GCV2 – Glycine cleavage system P protein, Candida albicans [A0A1D8PE97]

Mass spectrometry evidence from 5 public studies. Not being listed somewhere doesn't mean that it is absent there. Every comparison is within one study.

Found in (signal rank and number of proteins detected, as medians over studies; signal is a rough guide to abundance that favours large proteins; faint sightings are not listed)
  cultured cells; no. 430 of 3600 (3 studies, 300 to 740)
  bone marrow-derived macrophages (Mus musculus with Candida albicans); no. 870 of 9300 (1 study)

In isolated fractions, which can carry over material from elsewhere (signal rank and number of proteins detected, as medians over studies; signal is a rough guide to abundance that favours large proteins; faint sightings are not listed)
  cultured cells, mitochondria; no. 54 of 2000 (1 study)

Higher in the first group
  Lee medium vs YNB minimal medium [Candida albicans SC5314 cells]: 1.8× (n=4)
  Spider medium vs YNB minimal medium [Candida albicans SC5314 cells]: 1.9× (n=4)